== Mus musculus Ap5b1 AP-5 complex subunit beta-1 ==

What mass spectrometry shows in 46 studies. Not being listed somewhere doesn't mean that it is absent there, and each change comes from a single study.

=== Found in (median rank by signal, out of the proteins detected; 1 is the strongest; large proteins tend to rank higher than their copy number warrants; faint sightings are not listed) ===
• marginal zone B cells	no. 860 of 4900 (1 study)
• splenic marginal zone B cells	no. 870 of 4900 (1 study)
• spleen B cells	no. 2200 of 5300 (1 study)
• MIN6 cells	no. 2700 of 8300 (1 study)
• alveolar macrophages	no. 2100 of 4000 (1 study)
• liver-recruited macrophages	no. 2400 of 4600 (1 study)
• Ba/F3 cells	no. 2700 of 5700 (1 study)
• bone marrow	no. 3000 of 6200 (1 study)
• B cells	no. 3100 of 6000 (1 study)
• testis	no. 3900 of 9600 (2 studies, 2200 to 5700)
• immortalized bone marrow-derived macrophages	no. 2800 of 4400 (1 study)
• embryonic fibroblasts	no. 4000 of 9000 (1 study)
• intestinal epithelial cells	no. 4100 of 7300 (1 study)
• cultured microglia	no. 4300 of 7000 (1 study)
• podocytes	no. 4400 of 7400 (1 study)
• brain	no. 4400 of 7300 (2 studies, 1300 to 7400)
• bone marrow-derived macrophages	no. 4100 of 6300 (3 studies, 4000 to 4300)
• liver	no. 4800 of 8600 (5 studies, 2700 to 7100)
• BV-2 cells	no. 4700 of 8100 (1 study)
• CD8+ T cells	no. 4600 of 7700 (1 study)
• microglia	no. 4500 of 7200 (4 studies, 2900 to 5000)
• spinal cord macrophages	no. 5100 of 8400 (1 study)
• pancreas	no. 5100 of 7900 (1 study)
• dorsal root ganglion	no. 5500 of 8800 (2 studies, 5400 to 5500)
• spleen	no. 5100 of 7400 (2 studies, 4600 to 5600)
• gonadal white adipocytes	no. 5300 of 7600 (1 study)
• kidney glomerulus	no. 5800 of 8800 (1 study)
• lung	no. 6000 of 9400 (2 studies, 5500 to 6600)
• IMG microglial cells	no. 5600 of 8100 (1 study)
• glomeruli	no. 6400 of 9700 (1 study)
• kidney	no. 6600 of 11000 (1 study)

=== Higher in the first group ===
• Compound 27 Elovl1 inhibitor (5 days) vs vehicle — cytoplasmic fraction of bone marrow cells from INR leukemic mice co-cultured with bone marrow endothelial cells — 1.6× (n=3)
• Compound 27 Elovl1 inhibitor (7 days) vs vehicle — membrane fraction of bone marrow cells from INR leukemic mice co-cultured with bone marrow endothelial cells — 2.1× (n=3)
• 50 nM rapamycin (40 h) vs DMSO in Ctu1 knockout cells — mouse EPP2 pancreatic cancer cells with doxycycline-induced Cas9 — 1.7× (n=5)
• 50 nM rapamycin (40 h) vs DMSO in Elp3 knockout cells — mouse EPP2 pancreatic cancer cells with doxycycline-induced Cas9 — 1.7× (n=5)
• hepatocyte-specific Atg7 knockout vs control — cytoplasmic fraction of livers from 3-month-old C57BL/6 mice — 2.1×
• hepatocyte Atg7 knockout with p62 S351A vs control — cytoplasmic fraction of livers from 3-month-old C57BL/6 mice — 2.7×
• Cln3Δex7/8 homozygous vs control, at 3 months of age — acutely isolated (CD11b MACS) microglia from mice — 2.1× (n=5)
• 4 weeks vs 1 week of age — spleen of C57BL/6J mice — 4.2× (n=10)

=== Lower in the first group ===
• activated vs naive — primary B cells from mouse lymph nodes — 3.5× (n=3)
• LPS and IL-4 (24 h) vs naive — CD19+ B cells sorted from lymph nodes of adult C57BL/6 mice — 2× (n=3)
• anti-IgM + anti-CD40 + IL-4 (40 h) vs naive — B cells purified from lymph nodes of adult C57BL/6 mice — 2.2× (n=3)
• anti-IgM + IL-4 (40 h) vs naive — B cells purified from lymph nodes of adult C57BL/6 mice — 2.4× (n=3)
• Spg11 knockout vs wild type, both after LPS priming and intracellular LPS — 20,000×g organelle pellet of bone marrow-derived macrophages from mice — 13× (n=4)
• CRM12 C. rodentium-attached cells (6 dpi) vs uninfected — EpCAM+ colonic epithelial cells sorted from distal colon of C57BL/6 mice — 1.6× (n=3)
• postnatal day 5 vs day 2 — oocytes isolated from mouse ovaries — 3.2× (n=6)
• zygotene vs leptotene spermatocytes — sorted male germ cells from mouse testis — 1.6× (n=3)

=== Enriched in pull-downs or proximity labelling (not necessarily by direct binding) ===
• LysoTag lysosome IP vs mock IP, VPS35 D620N — anti-HA pull-downs from immortalized mouse embryonic fibroblasts — quantified only in D620N lysosome IP (n=6)